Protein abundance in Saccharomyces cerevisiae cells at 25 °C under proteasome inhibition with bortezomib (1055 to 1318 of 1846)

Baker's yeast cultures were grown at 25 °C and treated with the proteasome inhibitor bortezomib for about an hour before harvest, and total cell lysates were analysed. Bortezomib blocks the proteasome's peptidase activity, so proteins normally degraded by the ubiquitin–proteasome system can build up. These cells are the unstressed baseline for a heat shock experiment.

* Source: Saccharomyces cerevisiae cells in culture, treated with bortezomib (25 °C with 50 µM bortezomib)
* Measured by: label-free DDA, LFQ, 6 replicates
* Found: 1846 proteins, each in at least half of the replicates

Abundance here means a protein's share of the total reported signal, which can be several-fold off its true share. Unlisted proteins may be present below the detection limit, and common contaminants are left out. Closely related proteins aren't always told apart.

gene_name,description,abundance (ppm)
PAF1,RNA polymerase II-associated protein 1,46
IRC24,Benzil reductase ((S)-benzoin forming) IRC24,46
AME1,Inner kinetochore subunit AME1,46
YMR090W,UPF0659 protein YMR090W,46
TRM5,tRNA (guanine(37)-N(1))-methyltransferase,46
GTT1,Glutathione S-transferase 1,46
YCF1,Metal resistance protein YCF1,46
BRX1,Ribosome biogenesis protein BRX1,45
SSH1,Sec sixty-one protein homolog,45
SPE4,Spermine synthase SPE4,45
SIS2,Phosphopantothenoylcysteine decarboxylase subunit SIS2,45
VTC4,Vacuolar transporter chaperone complex subunit 4,45
DBP10,ATP-dependent RNA helicase DBP10,45
YLR287C,Uncharacterized protein YLR287C,44
ENP2,Ribosome biogenesis protein ENP2,44
PAP1,Poly(A) polymerase,44
LYS2,L-2-aminoadipate reductase,44
SEC28,Coatomer subunit epsilon,44
STH1,Nuclear protein STH1/NPS1,44
HXT7/HXT6/HXT4,High-affinity hexose transporter HXT7,44
MNN9,Mannan polymerase complexes subunit MNN9,44
AKR1,Palmitoyltransferase AKR1,44
UBC1,Ubiquitin-conjugating enzyme E2 1,44
MRT4,Ribosome assembly factor MRT4,44
SEC16,COPII coat assembly protein SEC16,44
MRD1,Multiple RNA-binding domain-containing protein 1,44
GSH1,Glutamate--cysteine ligase,44
MRP1,Small ribosomal subunit protein mS43,44
UBX5,UBX domain-containing protein 5,44
HHT1,Histone H3,44
VIP1,Inositol hexakisphosphate and diphosphoinositol-pentakisphosphate kinase,43
RPC53,DNA-directed RNA polymerase III subunit RPC4,43
EHD3,Small ribosomal subunit protein mS47,43
RIX7,Ribosome biogenesis ATPase RIX7,43
SCP1,Transgelin,43
CCA1,"CCA tRNA nucleotidyltransferase, mitochondrial",43
APL4,AP-1 complex subunit gamma-1,43
BRE1,E3 ubiquitin-protein ligase BRE1,43
MVP1,Sorting nexin MVP1,43
KTR4,Probable mannosyltransferase KTR4,43
NUP82,Nucleoporin NUP82,42
PNP1,Purine nucleoside phosphorylase,42
POL31,DNA polymerase delta small subunit,42
SPB1,27S pre-rRNA (guanosine(2922)-2'-O)-methyltransferase,42
SKI6,Exosome complex component SKI6,42
STE4,Guanine nucleotide-binding protein subunit beta,42
PDX1,"Pyruvate dehydrogenase complex protein X component, mitochondrial",42
RPB11,DNA-directed RNA polymerase II subunit RPB11,42
TIM13,Mitochondrial import inner membrane translocase subunit TIM13,42
PNC1,Nicotinamidase,42
AVL9,Late secretory pathway protein AVL9,42
MAS1,Mitochondrial-processing peptidase subunit beta,42
GRX5,"Monothiol glutaredoxin-5, mitochondrial",42
UNG1,Uracil-DNA glycosylase,42
AIM46,"Altered inheritance of mitochondria protein 46, mitochondrial",42
AIM24,"Altered inheritance of mitochondria protein 24, mitochondrial",41
GPX2,Glutathione peroxidase-like peroxiredoxin 2,41
GIM5,Prefoldin subunit 5,41
UTP20,U3 small nucleolar RNA-associated protein 20,41
YNL035C,Uncharacterized WD repeat-containing protein YNL035C,41
PEX14,Peroxisomal membrane protein PEX14,41
COG8,Conserved oligomeric Golgi complex subunit 8,40
GPM3,Phosphoglycerate mutase 3,40
MXR1,Peptide methionine sulfoxide reductase,40
BNA3,Probable kynurenine--oxoglutarate transaminase BNA3,40
FIP1,Pre-mRNA polyadenylation factor FIP1,40
CAJ1,Protein CAJ1,40
ODC2,Mitochondrial 2-oxodicarboxylate carrier 2,40
GOS1,Golgi SNAP receptor complex member 1,40
IRR1,Cohesin subunit SCC3,40
GGA1,ADP-ribosylation factor-binding protein GGA1,40
MRN1,RNA-binding protein MRN1,39
RPL19B/RPL19A,Large ribosomal subunit protein eL19,39
NGL2,RNA exonuclease NGL2,39
UBX7,UBX domain-containing protein 7,39
MSS51,"Protein MSS51, mitochondrial",39
RFC5,Replication factor C subunit 5,39
TRM732,tRNA (32-2'-O)-methyltransferase regulator TRM732,39
SVL3,Styryl dye vacuolar localization protein 3,39
OST3,Dolichyl-diphosphooligosaccharide--protein glycosyltransferase subunit 3,39
THI20,Hydroxymethylpyrimidine/phosphomethylpyrimidine kinase THI20,38
ARC40,Actin-related protein 2/3 complex subunit 1,38
CAB4,Phosphopantetheine adenylyltransferase,38
IML2,Inclusion body clearance protein IML2,38
NAM9,Small ribosomal subunit protein uS4m,38
LSB3,LAS seventeen-binding protein 3,38
YET3,Endoplasmic reticulum transmembrane protein 3,38
TOM71,Protein TOM71,38
PHO85,Cyclin-dependent protein kinase PHO85,38
END3,Actin cytoskeleton-regulatory complex protein END3,38
UBA2,Ubiquitin-activating enzyme E1-like,38
SWI3,SWI/SNF complex subunit SWI3,38
GNA1,Glucosamine 6-phosphate N-acetyltransferase,38
RTC3,Restriction of telomere capping protein 3,38
CYM1,"Presequence protease, mitochondrial",37
YBR056W,Uncharacterized glycosyl hydrolase YBR056W,37
GCN3,Translation initiation factor eIF2B subunit alpha,37
YDL157C,"Uncharacterized protein YDL157C, mitochondrial",37
LSO2,Protein LSO2,37
SRB2,Mediator of RNA polymerase II transcription subunit 20,37
MDG1,Signal transduction protein MDG1,37
YME2,Mitochondrial escape protein 2,37
MDJ1,"DnaJ homolog 1, mitochondrial",37
REB1,DNA-binding protein REB1,37
ELP2,Elongator complex protein 2,37
MNN1,"Alpha-1,3-mannosyltransferase MNN1",37
STU2,Protein STU2,37
RRP3,ATP-dependent rRNA helicase RRP3,37
NAM7,ATP-dependent helicase NAM7,37
MIC26,MICOS subunit MIC26,37
TRS120,Trafficking protein particle complex II-specific subunit 120,37
AMD1,AMP deaminase,37
TCB1,Tricalbin-1,37
NUS1,Dehydrodolichyl diphosphate synthase complex subunit NUS1,37
IMP4,U3 small nucleolar ribonucleoprotein protein IMP4,37
CAF20,Cap-associated protein CAF20,36
SEC15,Exocyst complex component SEC15,36
CHS5,Chitin biosynthesis protein CHS5,36
SLA1,Actin cytoskeleton-regulatory complex protein SLA1,36
ROK1,ATP-dependent RNA helicase ROK1,36
HOC1,Putative glycosyltransferase HOC1,36
AAT1,"Aspartate aminotransferase, mitochondrial",36
GRX6,Monothiol glutaredoxin-6,36
RPS26B/RPS26A,Small ribosomal subunit protein eS26B,36
MRPL8,Large ribosomal subunit protein bL17m,36
VPS13,Intermembrane lipid transfer protein VPS13,35
KAP120,Importin beta-like protein KAP120,35
NMD5,Nonsense-mediated mRNA decay protein 5,35
PMU1,Probable phosphoglycerate mutase PMU1,35
ZNG1,Zinc-regulated GTPase metalloprotein activator 1,35
CEX1,Cytoplasmic export protein 1,35
PYK2,Pyruvate kinase 2,35
SMY2,Protein SMY2,35
SDC1,COMPASS component SDC1,35
BEM1,Bud emergence protein 1,35
UBP15,Ubiquitin carboxyl-terminal hydrolase 15,35
CDC73,Cell division control protein 73,35
APE3,Aminopeptidase Y,35
SMC5,Structural maintenance of chromosomes protein 5,35
PRS2,Ribose-phosphate pyrophosphokinase 2,35
EPS1,ER-retained PMA1-suppressing protein 1,34
TPS3,Trehalose synthase complex regulatory subunit TPS3,34
HRK1,Serine/threonine-protein kinase HRK1,34
APL2,AP-1 complex subunit beta-1,34
VPS45,Vacuolar protein sorting-associated protein 45,34
MGM101,Mitochondrial genome maintenance protein MGM101,34
MRPL15,Large ribosomal subunit protein mL57,34
TOR2,Serine/threonine-protein kinase TOR2,34
YPR127W,Putative pyridoxal reductase,34
TOP2,DNA topoisomerase 2,34
TDA3,Putative oxidoreductase TDA3,34
HEM15,"Ferrochelatase, mitochondrial",34
UTP18,U3 small nucleolar RNA-associated protein 18,34
YFR006W,Uncharacterized peptidase YFR006W,34
BUD6,Bud site selection protein 6,34
OTU1,Ubiquitin thioesterase OTU1,33
FRE1,Ferric/cupric reductase transmembrane component 1,33
ATP11,"Protein ATP11, mitochondrial",33
MGM1,"Dynamin-like GTPase MGM1, mitochondrial",33
RRP14,Ribosomal RNA-processing protein 14,33
PET10,Protein PET10,33
HCS1,DNA polymerase alpha-associated DNA helicase A,33
SRP21,Signal recognition particle subunit SRP21,33
ALT1,"Alanine aminotransferase, mitochondrial",33
MYO5,Myosin-5,33
GIM3,Prefoldin subunit 4,33
TRM44,tRNA (uracil-O(2)-)-methyltransferase,33
TAF14,Transcription initiation factor TFIID subunit 14,33
COQ11,MIOREX complex component 2,33
GSY1,Glycogen [starch] synthase isoform 1,33
YHR122W,MIP18 family protein YHR122W,33
PUP3,Proteasome subunit beta type-3,33
BEM2,GTPase-activating protein BEM2/IPL2,33
HAT2,Histone acetyltransferase type B subunit 2,32
DBP7,ATP-dependent RNA helicase DBP7,32
TFA1,Transcription initiation factor IIE subunit alpha,32
MFT1,THO complex subunit MFT1,32
CYR1,Adenylate cyclase,32
BUD23,18S rRNA (guanine(1575)-N(7))-methyltransferase,32
CMP2,Serine/threonine-protein phosphatase 2B catalytic subunit A2,32
SWD2,COMPASS component SWD2,32
MRS6,Rab proteins geranylgeranyltransferase component A,32
AGE2,ADP-ribosylation factor GTPase-activating protein effector protein 2,32
MTR10,mRNA transport regulator MTR10,32
GAS3,"Probable 1,3-beta-glucanosyltransferase GAS3",32
SMC1,Structural maintenance of chromosomes protein 1,32
UFD2,E4 ubiquitin-protein ligase UFD2,32
PRS4,Ribose-phosphate pyrophosphokinase 4,32
RIA1,Ribosome assembly protein 1,31
CDC24,Cell division control protein 24,31
SSQ1,"Iron-sulfur cluster biogenesis chaperone, mitochondrial",31
YAP1,AP-1-like transcription factor YAP1,31
PBA1,Proteasome chaperone 1,31
LEO1,RNA polymerase-associated protein LEO1,31
GAD1,Glutamate decarboxylase,31
EMP70/TMN2,Transmembrane 9 superfamily member 1,31
UBX4,UBX domain-containing protein 4,31
SLK19,Kinetochore protein SLK19,31
YFR018C,Uncharacterized protein YFR018C,31
RRP9,Ribosomal RNA-processing protein 9,31
TOM1,E3 ubiquitin-protein ligase TOM1,31
UTP25,U3 small nucleolar RNA-associated protein 25,31
DPL1,Sphingosine-1-phosphate lyase,31
SED5,Integral membrane protein SED5,31
MRP4,Small ribosomal subunit protein uS2m,31
SIL1,Nucleotide exchange factor SIL1,31
ERG27,3-keto-steroid reductase ERG27,30
HSL1,Probable serine/threonine-protein kinase HSL1,30
RPS25A/RPS25B,Small ribosomal subunit protein eS25A,30
AFG3,Mitochondrial inner membrane m-AAA protease component YTA10,30
YLR225C,Uncharacterized SVF1-like protein YLR225C,30
SMD2,Small nuclear ribonucleoprotein Sm D2,30
RPN14,26S proteasome regulatory subunit RPN14,30
SNU114,Pre-mRNA-splicing factor SNU114,30
DIP2,U3 small nucleolar RNA-associated protein 12,30
CTO1,Cold tolerance protein 1,30
HGH1,Protein HGH1,30
DOA1,Protein DOA1,30
NUP170,Nucleoporin NUP170,30
SKI3,Superkiller protein 3,30
MGR1,Mitochondrial inner membrane i-AAA protease supercomplex subunit MGR1,30
SGD1,Suppressor of glycerol defect protein 1,30
RSM23,Small ribosomal subunit protein mS29,29
NOP53,Ribosome biogenesis protein NOP53,29
PSK2,Serine/threonine-protein kinase PSK2,29
YRB2,Ran-specific GTPase-activating protein 2,29
ALD2,Aldehyde dehydrogenase [NAD(P)+] 1,29
BNI5,Bud neck protein 5,29
LAS17,Proline-rich protein LAS17,29
PSD1,"Phosphatidylserine decarboxylase proenzyme 1, mitochondrial",29
ARL3,ADP-ribosylation factor-like protein 3,29
ARP4,Actin-related protein 4,29
RSR1,Ras-related protein RSR1,29
GSY2,Glycogen [starch] synthase isoform 2,29
ADD66,Proteasome assembly chaperone 2,29
LTV1,Protein LTV1,29
SHB17,"Sedoheptulose 1,7-bisphosphatase",29
SEC62,Translocation protein SEC62,29
MSP1,Outer mitochondrial transmembrane helix translocase,29
THI80,Thiamine pyrophosphokinase,29
SMC2,Structural maintenance of chromosomes protein 2,29
HLJ1,Protein HLJ1,29
SGM1,Protein SGM1,29
CUE4,CUE domain-containing protein CUE4,29
GNT1,Glucose N-acetyltransferase 1,29
PAP2,Poly(A) RNA polymerase protein 2,29
TCB2,Tricalbin-2,29
PCT1,Choline-phosphate cytidylyltransferase,29
RSC8,Chromatin structure-remodeling complex protein RSC8,28
TIM54,Mitochondrial import inner membrane translocase subunit TIM54,28
MGR3,Mitochondrial inner membrane i-AAA protease supercomplex subunit MGR3,28
FKH1,Fork head protein homolog 1,28
VID22,Vacuolar import and degradation protein 22,28
PEP12,Syntaxin PEP12,28
RIM2,Mitochondrial pyrimidine nucleotide transporter RIM2,28
DLD1,"D-lactate dehydrogenase [cytochrome] 1, mitochondrial",28
YNR034W-A,Uncharacterized protein YNR034W-A,28
MRP21,Small ribosomal subunit protein bS21m,28
ERB1,Ribosome biogenesis protein ERB1,28
ATF2,Alcohol O-acetyltransferase 2,28
GRX1,Glutaredoxin-1,28
RTT103,Regulator of Ty1 transposition protein 103,27
ABD1,mRNA cap guanine-N(7) methyltransferase,27
CAF40,Protein CAF40,27